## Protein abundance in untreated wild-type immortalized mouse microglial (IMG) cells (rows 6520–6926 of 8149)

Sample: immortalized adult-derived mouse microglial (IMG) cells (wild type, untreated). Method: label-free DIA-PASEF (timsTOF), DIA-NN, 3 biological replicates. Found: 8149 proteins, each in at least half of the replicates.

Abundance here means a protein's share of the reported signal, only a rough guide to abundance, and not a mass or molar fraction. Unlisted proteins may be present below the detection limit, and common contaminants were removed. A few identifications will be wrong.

6520. Whr1, Winged helix repair factor 1: 11 ppm
6521. Bri3, Membrane protein BRI3: 11 ppm
6522. Epb41l5, Band 4.1-like protein 5: 11 ppm
6523. Dop1b, Protein DOP1B: 11 ppm
6524. Cabin1, Calcineurin-binding protein 1: 11 ppm
6525. Dnah9, Dynein, axonemal, heavy chain 9: 11 ppm
6526. Ocrl, Inositol polyphosphate 5-phosphatase OCRL: 11 ppm
6527. Mast2, Microtubule-associated serine/threonine-protein kinase 2: 11 ppm
6528. Efcab14, EF-hand calcium-binding domain-containing protein 14: 11 ppm
6529. Lrif1, Ligand-dependent nuclear receptor-interacting factor 1: 11 ppm
6530. Cmbl, Carboxymethylenebutenolidase homolog: 11 ppm
6531. Zc3hav1l, Zinc finger CCCH-type antiviral protein 1-like: 11 ppm
6532. Dus4l, tRNA-dihydrouridine(20a/20b) synthase [NAD(P)+]-like: 11 ppm
6533. 9430038I01Rik, RIKEN cDNA 9430038I01 gene: 11 ppm
6534. Chka, Choline kinase alpha: 11 ppm
6535. Igtp, Immunity-related GTPase family M protein 3: 11 ppm
6536. Pde2a, cGMP-dependent 3',5'-cyclic phosphodiesterase: 11 ppm
6537. Ncoa6, Nuclear receptor coactivator 6: 11 ppm
6538. Ankrd49, Ankyrin repeat domain-containing protein 49: 11 ppm
6539. N4bp2l2, NEDD4-binding protein 2-like 2: 11 ppm
6540. Sik2, Serine/threonine-protein kinase SIK2: 11 ppm
6541. Trim27, Zinc finger protein RFP: 11 ppm
6542. Galnt12, Polypeptide N-acetylgalactosaminyltransferase 12: 11 ppm
6543. Rnf170, E3 ubiquitin-protein ligase RNF170: 11 ppm
6544. Mrm2, rRNA methyltransferase 2, mitochondrial: 11 ppm
6545. Ngrn, Neugrin: 11 ppm
6546. Zfp292, Zinc finger protein 292: 11 ppm
6547. Nus1, Dehydrodolichyl diphosphate synthase complex subunit Nus1: 11 ppm
6548. Rnf121, E3 ubiquitin ligase Rnf121: 11 ppm
6549. Pex13, Peroxisomal membrane protein PEX13: 11 ppm
6550. Klhdc2, Kelch domain-containing protein 2: 11 ppm
6551. Ttc17, Tetratricopeptide repeat protein 17: 11 ppm
6552. Nudt18, 8-oxo-dGDP phosphatase NUDT18: 11 ppm
6553. Rusc2, AP-4 complex accessory subunit RUSC2: 11 ppm
6554. Zkscan3, Zinc finger protein with KRAB and SCAN domains 3: 11 ppm
6555. Kdm1b, Lysine-specific histone demethylase 1B: 11 ppm
6556. Tatdn2, TatD DNase domain-containing 2: 11 ppm
6557. Ank3, Ankyrin-3: 11 ppm
6558. Rnf8, E3 ubiquitin-protein ligase RNF8: 11 ppm
6559. Zdhhc7, Palmitoyltransferase ZDHHC7: 11 ppm
6560. Wdr90, WD repeat-containing protein 90: 11 ppm
6561. Uty, Histone demethylase UTY: 11 ppm
6562. Rab20, Ras-related protein Rab-20: 11 ppm
6563. Hdhd3, Haloacid dehalogenase-like hydrolase domain-containing protein 3: 11 ppm
6564. Stau2, Double-stranded RNA-binding protein Staufen homolog 2: 11 ppm
6565. Zbtb17, Zinc finger and BTB domain-containing protein 17: 11 ppm
6566. Sc5d, Lathosterol oxidase: 11 ppm
6567. Atg9a, Autophagy-related protein 9A: 11 ppm
6568. Entpd5, Ectonucleoside triphosphate diphosphohydrolase 5: 11 ppm
6569. Apex2, DNA-(apurinic or apyrimidinic site) endonuclease 2: 11 ppm
6570. Rhbdf2, Inactive rhomboid protein 2: 11 ppm
6571. Fam20b, Glycosaminoglycan xylosylkinase: 11 ppm
6572. Itpkc, Inositol-trisphosphate 3-kinase C: 11 ppm
6573. Fam20c, Extracellular serine/threonine protein kinase FAM20C: 11 ppm
6574. Brpf1, Peregrin: 11 ppm
6575. Uck1, Uridine-cytidine kinase 1: 11 ppm
6576. Ifnar2, Interferon alpha/beta receptor 2: 11 ppm
6577. Slc39a11, Zinc transporter ZIP11: 11 ppm
6578. Sbf2, Myotubularin-related protein 13: 11 ppm
6579. Tpcn2, Two pore channel protein 2: 11 ppm
6580. Cep85, Centrosomal protein of 85 kDa: 11 ppm
6581. Ldhb, L-lactate dehydrogenase B chain: 11 ppm
6582. Skp2, S-phase kinase-associated protein 2: 11 ppm
6583. Amz1, Archaemetzincin-1: 10 ppm
6584. Usp12, Ubiquitin carboxyl-terminal hydrolase 12: 10 ppm
6585. Ugt1a6b, UDP-glucuronosyltransferase: 10 ppm
6586. Prr12, Proline-rich protein 12: 10 ppm
6587. Ptrhd1, Putative peptidyl-tRNA hydrolase PTRHD1: 10 ppm
6588. Cd300lf, CMRF35-like molecule 1: 10 ppm
6589. Snupn, Snurportin-1: 10 ppm
6590. Atpsckmt, ATP synthase subunit C lysine N-methyltransferase: 10 ppm
6591. Hlcs, Biotin--protein ligase: 10 ppm
6592. Kmt5a, N-lysine methyltransferase KMT5A: 10 ppm
6593. Tm2d3, TM2 domain-containing protein 3: 10 ppm
6594. Anapc11, Anaphase-promoting complex subunit 11: 10 ppm
6595. Zcchc7, Zinc finger CCHC domain-containing protein 7: 10 ppm
6596. Bag4, BAG family molecular chaperone regulator 4: 10 ppm
6597. Fbxo21, F-box only protein 21: 10 ppm
6598. Gm7072, Predicted gene 7072: 10 ppm
6599. Elovl6, Very long chain fatty acid elongase 6: 10 ppm
6600. Stim2, Stromal interaction molecule 2: 10 ppm
6601. Arhgap35, Rho GTPase-activating protein 35: 10 ppm
6602. Pfkfb3, 6-phosphofructo-2-kinase/fructose-2,6-biphosphatase 3: 10 ppm
6603. Slc7a2, Cationic amino acid transporter 2: 10 ppm
6604. Inpp5f, Phosphatidylinositide phosphatase SAC2: 10 ppm
6605. Mib2, E3 ubiquitin-protein ligase MIB2: 10 ppm
6606. Dhx32, Putative pre-mRNA-splicing factor ATP-dependent RNA helicase DHX32: 10 ppm
6607. Slc2a3, Solute carrier family 2, facilitated glucose transporter member 3: 10 ppm
6608. Gramd4, GRAM domain-containing protein 4: 10 ppm
6609. Rnf216, E3 ubiquitin-protein ligase RNF216: 10 ppm
6610. Dhx34, Probable ATP-dependent RNA helicase DHX34: 10 ppm
6611. Ccnd3, G1/S-specific cyclin-D3: 10 ppm
6612. Brms1, Breast cancer metastasis-suppressor 1 homolog: 10 ppm
6613. Ing2, Inhibitor of growth protein 2: 10 ppm
6614. Znf277, Zinc finger protein 277: 10 ppm
6615. Cnot6, CCR4-NOT transcription complex subunit 6: 10 ppm
6616. Tmem242, Transmembrane protein 242: 10 ppm
6617. Capn15, Calpain-15: 10 ppm
6618. Mbp, Myelin basic protein: 10 ppm
6619. Mzt1, Mitotic-spindle organizing protein 1: 10 ppm
6620. Zkscan1, Zinc finger protein with KRAB and SCAN domains 1: 10 ppm
6621. Mgme1, Mitochondrial genome maintenance exonuclease 1: 10 ppm
6622. Ptpro, Receptor-type tyrosine-protein phosphatase O: 10 ppm
6623. Ube2w, Ubiquitin-conjugating enzyme E2 W: 10 ppm
6624. Pld2, Phospholipase D2: 10 ppm
6625. Lrig2, Leucine-rich repeats and immunoglobulin-like domains protein 2: 10 ppm
6626. Creb5, Cyclic AMP-responsive element-binding protein 5: 10 ppm
6627. Tbc1d16, TBC1 domain family, member 16: 10 ppm
6628. Tgfbr1, TGF-beta receptor type-1: 10 ppm
6629. Rad51b, DNA repair protein RAD51 homolog 2: 10 ppm
6630. Asnsd1, Asparagine synthetase domain-containing protein 1: 10 ppm
6631. Zscan21, Zinc finger and SCAN domain-containing protein 21: 10 ppm
6632. Mtfp1, Mitochondrial fission process protein 1: 10 ppm
6633. Dmac2, Distal membrane-arm assembly complex protein 2: 10 ppm
6634. Tmem186, Transmembrane protein 186: 10 ppm
6635. N4bp2, NEDD4-binding protein 2: 10 ppm
6636. Slc15a3, Solute carrier family 15 member 3: 10 ppm
6637. Evi5, Ecotropic viral integration site 5 protein: 10 ppm
6638. Runx3, Runt-related transcription factor 3: 10 ppm
6639. Ess2, Splicing factor ESS-2 homolog: 10 ppm
6640. Herc2, E3 ubiquitin-protein ligase HERC2: 10 ppm
6641. Bub1, Mitotic checkpoint serine/threonine-protein kinase BUB1: 10 ppm
6642. Dgkq, Diacylglycerol kinase theta: 10 ppm
6643. Rab43, Ras-related protein Rab-43: 10 ppm
6644. Cyb5d2, Neuferricin: 10 ppm
6645. B4gat1, Beta-1,4-glucuronyltransferase 1: 10 ppm
6646. Lrrk2, Leucine-rich repeat serine/threonine-protein kinase 2: 10 ppm
6647. Mtif3, Translation initiation factor IF-3, mitochondrial: 10 ppm
6648. Plekhh2, Pleckstrin homology domain-containing family H member 2: 10 ppm
6649. Mef2c, Myocyte-specific enhancer factor 2C: 10 ppm
6650. Itprip, Inositol 1,4,5-trisphosphate receptor-interacting protein: 10 ppm
6651. Dennd11, DENN domain-containing protein 11: 10 ppm
6652. Adprm, Manganese-dependent ADP-ribose/CDP-alcohol diphosphatase: 10 ppm
6653. L3mbtl2, Lethal(3)malignant brain tumor-like protein 2: 10 ppm
6654. Tnrc6a, Trinucleotide repeat-containing gene 6A protein: 10 ppm
6655. Ncor2, Nuclear receptor corepressor 2: 10 ppm
6656. Mycbp, c-Myc-binding protein: 10 ppm
6657. Rnf130, E3 ubiquitin-protein ligase RNF130: 10 ppm
6658. Tinf2, TERF1-interacting nuclear factor 2: 9.9 ppm
6659. Crls1, Cardiolipin synthase (CMP-forming): 9.9 ppm
6660. Def8, Differentially expressed in FDCP 8: 9.9 ppm
6661. Mtg2, Mitochondrial ribosome-associated GTPase 2: 9.9 ppm
6662. Ankh, Mineralization regulator ANKH: 9.9 ppm
6663. Slc25a25, Mitochondrial adenyl nucleotide antiporter SLC25A25: 9.9 ppm
6664. Zbtb11, Zinc finger and BTB domain-containing protein 11: 9.9 ppm
6665. Hacl1, 2-hydroxyacyl-CoA lyase 1: 9.9 ppm
6666. Plekha5, Pleckstrin homology domain-containing, family A member 5: 9.9 ppm
6667. Fdft1, Squalene synthase: 9.9 ppm
6668. Kat6a, Histone acetyltransferase KAT6A: 9.9 ppm
6669. Coq7, NADPH-dependent 3-demethoxyubiquinone 3-hydroxylase, mitochondrial: 9.9 ppm
6670. Dhdds, Dehydrodolichyl diphosphate synthase complex subunit Dhdds: 9.8 ppm
6671. Sufu, Suppressor of fused homolog: 9.8 ppm
6672. Hddc2, 5'-deoxynucleotidase HDDC2: 9.8 ppm
6673. Rlf, Rearranged L-myc fusion sequence: 9.8 ppm
6674. H2-M3, Histocompatibility 2, M region locus 3: 9.8 ppm
6675. Fbxo28, F-box only protein 28: 9.8 ppm
6676. Gpn2, GPN-loop GTPase 2: 9.8 ppm
6677. Polk, DNA polymerase kappa: 9.8 ppm
6678. Cep97, Centrosomal protein of 97 kDa: 9.8 ppm
6679. Cfap410, Cilia- and flagella-associated protein 410: 9.8 ppm
6680. Msl2, E3 ubiquitin-protein ligase MSL2: 9.8 ppm
6681. Drosha, Ribonuclease 3: 9.8 ppm
6682. Mettl9, Protein-L-histidine N-pros-methyltransferase: 9.8 ppm
6683. Wdr54, WD repeat-containing protein 54: 9.8 ppm
6684. Fbxo42, F-box only protein 42: 9.7 ppm
6685. Cradd, Death domain-containing protein CRADD: 9.7 ppm
6686. Cript, Cysteine-rich PDZ-binding protein: 9.7 ppm
6687. Fam118a, Protein FAM118A: 9.7 ppm
6688. Slc25a40, Mitochondrial glutathione transporter SLC25A40: 9.7 ppm
6689. Ammecr1, Nuclear protein AMMECR1: 9.7 ppm
6690. Traf7, E3 ubiquitin-protein ligase TRAF7: 9.7 ppm
6691. Aggf1, Angiogenic factor with G patch and FHA domains 1: 9.7 ppm
6692. Ddx19b, RNA helicase: 9.7 ppm
6693. Cdc45, Cell division control protein 45 homolog: 9.7 ppm
6694. Zfp869, Zinc finger protein 869: 9.7 ppm
6695. Tcf12, Transcription factor 12: 9.7 ppm
6696. 2900026A02Rik, RIKEN cDNA 2900026A02 gene: 9.7 ppm
6697. Mettl25, Probable methyltransferase-like protein 25: 9.7 ppm
6698. Ing4, Inhibitor of growth protein 4: 9.7 ppm
6699. Rft1, Man(5)GlcNAc(2)-PP-dolichol translocation protein RFT1: 9.7 ppm
6700. Crlf2, Cytokine receptor-like factor 2: 9.7 ppm
6701. Rbis, Ribosomal biogenesis factor: 9.7 ppm
6702. Fbxw17, F-box and WD-40 domain protein 17: 9.6 ppm
6703. Dnaaf2, Protein kintoun: 9.6 ppm
6704. Phka1, Phosphorylase b kinase regulatory subunit alpha, skeletal muscle isoform: 9.6 ppm
6705. Ophn1, Oligophrenin-1: 9.6 ppm
6706. Kptn, KICSTOR complex protein kaptin: 9.6 ppm
6707. Rlim, E3 ubiquitin-protein ligase RLIM: 9.6 ppm
6708. Btd, Biotinidase: 9.6 ppm
6709. Tmem9b, Transmembrane protein 9B: 9.6 ppm
6710. Miga1, Mitoguardin 1: 9.6 ppm
6711. Slc7a11, Cystine/glutamate transporter: 9.6 ppm
6712. Tmem259, Membralin: 9.6 ppm
6713. Acd, Adrenocortical dysplasia protein: 9.6 ppm
6714. Sfxn5, Sideroflexin-5: 9.6 ppm
6715. Evl, Ena/VASP-like protein: 9.6 ppm
6716. Csf2rb2, Interleukin-3 receptor class 2 subunit beta: 9.6 ppm
6717. Slc25a33, Solute carrier family 25 member 33: 9.6 ppm
6718. Taf1d, TATA box-binding protein-associated factor RNA polymerase I subunit D: 9.5 ppm
6719. Plxdc1, Plexin domain-containing protein 1: 9.5 ppm
6720. Mnt, Max-binding protein MNT: 9.5 ppm
6721. Rcn1, Reticulocalbin-1: 9.5 ppm
6722. Bmpr2, Bone morphogenetic protein receptor type-2: 9.5 ppm
6723. Ext2, Exostosin-2: 9.5 ppm
6724. Lrp6, Low-density lipoprotein receptor-related protein 6: 9.5 ppm
6725. Ncoa7, Nuclear receptor coactivator 7: 9.5 ppm
6726. Pclaf, PCNA-associated factor: 9.5 ppm
6727. Trnau1ap, tRNA selenocysteine 1-associated protein 1: 9.5 ppm
6728. Slc1a4, Neutral amino acid transporter A: 9.5 ppm
6729. Znf428, Zinc finger protein 428: 9.5 ppm
6730. Arhgap39, Rho GTPase-activating protein 39: 9.5 ppm
6731. Mgrn1, E3 ubiquitin-protein ligase MGRN1: 9.5 ppm
6732. Rfx7, DNA-binding protein RFX7: 9.5 ppm
6733. Zdhhc3, Palmitoyltransferase ZDHHC3: 9.5 ppm
6734. Psmb9, Proteasome subunit beta type-9: 9.5 ppm
6735. Cdc25b, M-phase inducer phosphatase 2: 9.4 ppm
6736. Eeig1, Early estrogen-induced gene 1 protein: 9.4 ppm
6737. Heca, Hdc homolog, cell cycle regulator: 9.4 ppm
6738. Ankrd27, Ankyrin repeat domain-containing protein 27: 9.4 ppm
6739. Arid5b, AT-rich interactive domain-containing protein 5B: 9.4 ppm
6740. Mul1, Mitochondrial ubiquitin ligase activator of NFKB 1: 9.4 ppm
6741. Socs6, Suppressor of cytokine signaling 6: 9.4 ppm
6742. Casp2, Caspase-2: 9.4 ppm
6743. Fan1, Fanconi-associated nuclease 1: 9.4 ppm
6744. Papolg, Poly(A) polymerase gamma: 9.4 ppm
6745. Simc1, SUMO-interacting motif-containing protein 1: 9.4 ppm
6746. Ss18, Protein SSXT: 9.4 ppm
6747. Ect2, Protein ECT2: 9.4 ppm
6748. Asb3, Ankyrin repeat and SOCS box protein 3: 9.4 ppm
6749. Rab28, Ras-related protein Rab-28: 9.3 ppm
6750. Crtap, Cartilage-associated protein: 9.3 ppm
6751. Pias2, E3 SUMO-protein ligase PIAS2: 9.3 ppm
6752. Nsmaf, Protein FAN: 9.3 ppm
6753. Znf414, Zinc finger protein 414: 9.3 ppm
6754. Ift80, Intraflagellar transport protein 80 homolog: 9.3 ppm
6755. Cenpq, Centromere protein Q: 9.3 ppm
6756. Cpe, Carboxypeptidase E: 9.3 ppm
6757. Sfmbt1, Scm-like with four MBT domains protein 1: 9.3 ppm
6758. Ube2t, Ubiquitin-conjugating enzyme E2 T: 9.3 ppm
6759. Il10rb, Interleukin-10 receptor subunit beta: 9.3 ppm
6760. Dse, Dermatan-sulfate epimerase: 9.3 ppm
6761. Aamdc, Mth938 domain-containing protein: 9.3 ppm
6762. Nbr1, Next to BRCA1 gene 1 protein: 9.3 ppm
6763. Txndc11, Thioredoxin domain-containing protein 11: 9.3 ppm
6764. Slc5a3, Sodium/myo-inositol cotransporter: 9.3 ppm
6765. Tle4, Transducin-like enhancer protein 4: 9.2 ppm
6766. Q5EBG8, Uncharacterized protein C1orf50 homolog: 9.2 ppm
6767. Bfar, Bifunctional apoptosis regulator: 9.2 ppm
6768. Pik3ca, Phosphatidylinositol 4,5-bisphosphate 3-kinase catalytic subunit alpha isoform: 9.2 ppm
6769. Maf1, Repressor of RNA polymerase III transcription MAF1 homolog: 9.2 ppm
6770. Mbtd1, MBT domain-containing protein 1: 9.2 ppm
6771. Pigw, Glucosaminyl-phosphatidylinositol-acyltransferase PIGW: 9.2 ppm
6772. Nek3, Serine/threonine-protein kinase Nek3: 9.2 ppm
6773. Ndufaf6, NADH dehydrogenase (ubiquinone) complex I, assembly factor 6: 9.2 ppm
6774. Bet1l, BET1-like protein: 9.2 ppm
6775. Slc37a4, Solute carrier family 37 (glucose-6-phosphate transporter), member 4: 9.2 ppm
6776. Mcub, Calcium uniporter regulatory subunit MCUb, mitochondrial: 9.2 ppm
6777. Urgcp, Up-regulator of cell proliferation: 9.2 ppm
6778. Birc2, Baculoviral IAP repeat-containing protein 2: 9.2 ppm
6779. Pigh, Phosphatidylinositol N-acetylglucosaminyltransferase subunit H: 9.2 ppm
6780. Cep152, Centrosomal protein of 152 kDa: 9.2 ppm
6781. Tgfbrap1, Transforming growth factor-beta receptor-associated protein 1: 9.2 ppm
6782. Phf21a, PHD finger protein 21A: 9.2 ppm
6783. Il1rap, Interleukin-1 receptor accessory protein: 9.2 ppm
6784. Derpc, Decreased expression in renal and prostate cancer protein: 9.2 ppm
6785. Rin1, Ras and Rab interactor 1: 9.1 ppm
6786. C1galt1c1, C1GALT1-specific chaperone 1: 9.1 ppm
6787. Sinhcaf, SIN3-HDAC complex-associated factor: 9.1 ppm
6788. Cbx4, E3 SUMO-protein ligase CBX4: 9.1 ppm
6789. Ptrh1, Probable peptidyl-tRNA hydrolase: 9.1 ppm
6790. Gtse1, G2 and S phase-expressed protein 1: 9.1 ppm
6791. Jup, Junction plakoglobin: 9.1 ppm
6792. Aktip, AKT-interacting protein: 9.1 ppm
6793. Cdk10, Cyclin-dependent kinase 10: 9.1 ppm
6794. Nlrp10, NACHT, LRR and PYD domains-containing protein 10: 9.1 ppm
6795. Eif4a2, Eukaryotic initiation factor 4A-II: 9.1 ppm
6796. Q80X32, UPF0461 protein C5orf24 homolog: 9.1 ppm
6797. Sac3d1, SAC3 domain-containing protein 1: 9.1 ppm
6798. Appbp2, Amyloid protein-binding protein 2: 9.1 ppm
6799. Emilin2, EMILIN-2: 9.1 ppm
6800. Ift122, Intraflagellar transport protein 122 homolog: 9.1 ppm
6801. Yju2b, Probable splicing factor YJU2B: 9.1 ppm
6802. Dguok, Deoxyguanosine kinase, mitochondrial: 9.1 ppm
6803. Ak1, Adenylate kinase isoenzyme 1: 9.1 ppm
6804. Trim3, Tripartite motif-containing protein 3: 9 ppm
6805. Relb, Transcription factor RelB: 9 ppm
6806. Tspyl1, Testis-specific Y-encoded-like protein 1: 9 ppm
6807. Spice1, Spindle and centriole-associated protein 1: 9 ppm
6808. Cep350, Centrosome-associated protein 350: 9 ppm
6809. Tmem237, Transmembrane protein 237: 9 ppm
6810. Ankrd11, Ankyrin repeat domain-containing protein 11: 9 ppm
6811. Znf524, Zinc finger protein 524: 9 ppm
6812. Ilrun, Protein ILRUN: 9 ppm
6813. Ica1, Islet cell autoantigen 1: 9 ppm
6814. Myo1b, Unconventional myosin-Ib: 9 ppm
6815. Mthfr, Methylenetetrahydrofolate reductase (NADPH): 9 ppm
6816. Kank2, KN motif and ankyrin repeat domain-containing protein 2: 9 ppm
6817. Ppm1e, Protein phosphatase 1E: 9 ppm
6818. Antxr1, Anthrax toxin receptor 1: 9 ppm
6819. Slc20a1, Sodium-dependent phosphate transporter 1: 9 ppm
6820. Mblac2, Acyl-coenzyme A thioesterase MBLAC2: 9 ppm
6821. 1700025G04Rik, RIKEN cDNA 1700025G04 gene: 9 ppm
6822. Tfap4, Activator protein 4: 9 ppm
6823. Slc25a43, Solute carrier family 25 member 43: 9 ppm
6824. Traf3ip1, TRAF3-interacting protein 1: 8.9 ppm
6825. Clcn6, H(+)/Cl(-) exchange transporter 6: 8.9 ppm
6826. Stard4, StAR-related lipid transfer protein 4: 8.9 ppm
6827. Pomt1, Protein O-mannosyl-transferase 1: 8.9 ppm
6828. Esrra, Steroid hormone receptor ERR1: 8.9 ppm
6829. Abca5, Cholesterol transporter ABCA5: 8.9 ppm
6830. Myo10, Unconventional myosin-X: 8.9 ppm
6831. Brpf3, Bromodomain and PHD finger-containing protein 3: 8.9 ppm
6832. AW209491, Expressed sequence AW209491: 8.9 ppm
6833. Abcc3, ATP-binding cassette sub-family C member 3: 8.9 ppm
6834. Itpkb, Kinase: 8.9 ppm
6835. Znf143, Zinc finger protein 143: 8.9 ppm
6836. Mlxip, MLX-interacting protein: 8.9 ppm
6837. Nol4l, Nucleolar protein 4-like: 8.9 ppm
6838. Tmem143, Transmembrane protein 143: 8.9 ppm
6839. Amacr, Alpha-methylacyl-CoA racemase: 8.9 ppm
6840. Agtpbp1, Cytosolic carboxypeptidase 1: 8.9 ppm
6841. Cenpa, Histone H3-like centromeric protein A: 8.9 ppm
6842. Rpusd3, Mitochondrial mRNA pseudouridine synthase Rpusd3: 8.8 ppm
6843. Irak1, Interleukin-1 receptor-associated kinase 1: 8.8 ppm
6844. Ifit2, Interferon-induced protein with tetratricopeptide repeats 2: 8.8 ppm
6845. Pfkfb2, 6-phosphofructo-2-kinase/fructose-2,6-bisphosphatase 2: 8.8 ppm
6846. Tbc1d7, TBC1 domain family member 7: 8.8 ppm
6847. Mllt10, Protein AF-10: 8.8 ppm
6848. Tmem184c, Transmembrane protein 184C: 8.8 ppm
6849. Npat, Protein NPAT: 8.8 ppm
6850. Pirb, Paired immunoglobulin-like receptor B: 8.8 ppm
6851. Tapbpl, Tapasin-related protein: 8.8 ppm
6852. Tmem201, Transmembrane protein 201: 8.8 ppm
6853. Tnfrsf22, Tumor necrosis factor receptor superfamily member 22: 8.8 ppm
6854. Myo15a, Unconventional myosin-XV: 8.8 ppm
6855. Usp32, Ubiquitin carboxyl-terminal hydrolase 32: 8.8 ppm
6856. Ppp1r37, Protein phosphatase 1 regulatory subunit 37: 8.8 ppm
6857. Agap1, Arf-GAP with GTPase, ANK repeat and PH domain-containing protein 1: 8.8 ppm
6858. Gskip, GSK3B-interacting protein: 8.8 ppm
6859. Kctd18, Potassium channel tetramerisation domain-containing 18: 8.8 ppm
6860. Ccdc117, Coiled-coil domain-containing protein 117: 8.8 ppm
6861. Rgs1, Regulator of G-protein signaling 1: 8.8 ppm
6862. Znhit2, Zinc finger HIT domain-containing protein 2: 8.8 ppm
6863. Herpud1, Homocysteine-responsive endoplasmic reticulum-resident ubiquitin-like domain member 1 protein: 8.8 ppm
6864. Kmt2d, Histone-lysine N-methyltransferase 2D: 8.8 ppm
6865. Q3TTL0, Uncharacterized protein C3orf38 homolog: 8.7 ppm
6866. Gpr180, Integral membrane protein GPR180: 8.7 ppm
6867. Coa3, Cytochrome c oxidase assembly factor 3 homolog, mitochondrial: 8.7 ppm
6868. Ybx2, Y-box-binding protein 2: 8.7 ppm
6869. Tlr3, Toll-like receptor 3: 8.7 ppm
6870. Tp53rkb, EKC/KEOPS complex subunit Tp53rkb: 8.7 ppm
6871. Mis18a, Protein Mis18-alpha: 8.7 ppm
6872. Rab40c, Ras-related protein Rab-40C: 8.7 ppm
6873. Ugcg, Ceramide glucosyltransferase: 8.7 ppm
6874. Aste1, Single-strand DNA endonuclease ASTE1: 8.7 ppm
6875. Dcun1d2, DCN1-like protein 2: 8.7 ppm
6876. Mcm10, Protein MCM10 homolog: 8.7 ppm
6877. Tln2, Talin-2: 8.7 ppm
6878. Rfxap, Regulatory factor X-associated protein: 8.7 ppm
6879. Hdac5, Histone deacetylase 5: 8.6 ppm
6880. Cd300ld, CMRF35-like molecule 5: 8.6 ppm
6881. Cdc14b, Dual specificity protein phosphatase CDC14B: 8.6 ppm
6882. Skida1, SKI/DACH domain-containing protein 1: 8.6 ppm
6883. Dsn1, Kinetochore-associated protein DSN1 homolog: 8.6 ppm
6884. Adck5, Uncharacterized aarF domain-containing protein kinase 5: 8.6 ppm
6885. Marchf6, E3 ubiquitin-protein ligase MARCHF6: 8.6 ppm
6886. Zcchc14, Zinc finger CCHC domain-containing protein 14: 8.6 ppm
6887. Pkp4, Plakophilin-4: 8.6 ppm
6888. Ncoa2, Nuclear receptor coactivator 2: 8.6 ppm
6889. Fam193a, Protein FAM193A: 8.6 ppm
6890. Tepsin, AP-4 complex accessory subunit Tepsin: 8.6 ppm
6891. Vps37c, Vacuolar protein sorting-associated protein 37C: 8.6 ppm
6892. Rhbdd2, Rhomboid domain-containing protein 2: 8.5 ppm
6893. Kif26b, Kinesin-like protein KIF26B: 8.5 ppm
6894. Ckap2l, Cytoskeleton-associated protein 2-like: 8.5 ppm
6895. Myh10, Myosin-10: 8.5 ppm
6896. Ankrd16, Ankyrin repeat domain-containing protein 16: 8.5 ppm
6897. 2310061I04Rik, RIKEN cDNA 2310061I04 gene: 8.5 ppm
6898. Clk1, Dual specificity protein kinase CLK1: 8.5 ppm
6899. Pcmtd1, Protein-L-isoaspartate O-methyltransferase domain-containing protein 1: 8.5 ppm
6900. Hmgcr, 3-hydroxy-3-methylglutaryl-coenzyme A reductase: 8.5 ppm
6901. Leng1, Leukocyte receptor cluster member 1 homolog: 8.5 ppm
6902. Ripk2, Receptor-interacting serine/threonine-protein kinase 2: 8.5 ppm
6903. Gtf3a, Transcription factor IIIA: 8.5 ppm
6904. Dapk3, Death-associated protein kinase 3: 8.5 ppm
6905. Lmo7, LIM domain only 7: 8.5 ppm
6906. Arsk, Arylsulfatase K: 8.5 ppm
6907. Rnf5, E3 ubiquitin-protein ligase RNF5: 8.5 ppm
6908. Kdelr2, ER lumen protein-retaining receptor 2: 8.5 ppm
6909. Dcaf12, DDB1- and CUL4-associated factor 12: 8.5 ppm
6910. Csgalnact2, Chondroitin sulfate N-acetylgalactosaminyltransferase 2: 8.5 ppm
6911. Zcchc2, Zinc finger CCHC domain-containing protein 2: 8.5 ppm
6912. Pnisr, Arginine/serine-rich protein PNISR: 8.4 ppm
6913. Mterf3, Transcription termination factor 3, mitochondrial: 8.4 ppm
6914. Rit1, GTP-binding protein Rit1: 8.4 ppm
6915. Tada3, Transcriptional adapter 3: 8.4 ppm
6916. Krt18, Keratin, type I cytoskeletal 18: 8.4 ppm
6917. Rc3h1, Roquin-1: 8.4 ppm
6918. Pygo2, Pygopus 2: 8.4 ppm
6919. Foxp4, Forkhead box protein P4: 8.4 ppm
6920. Ndst2, Bifunctional heparan sulfate N-deacetylase/N-sulfotransferase 2: 8.4 ppm
6921. Obi1, ORC ubiquitin ligase 1: 8.4 ppm
6922. Trim13, E3 ubiquitin-protein ligase TRIM13: 8.4 ppm
6923. Igf1r, Insulin-like growth factor 1 receptor: 8.4 ppm
6924. Lst1, Leukocyte-specific transcript 1 protein: 8.3 ppm
6925. Cav2, Caveolin-2: 8.3 ppm
6926. Ten1, CST complex subunit TEN1: 8.3 ppm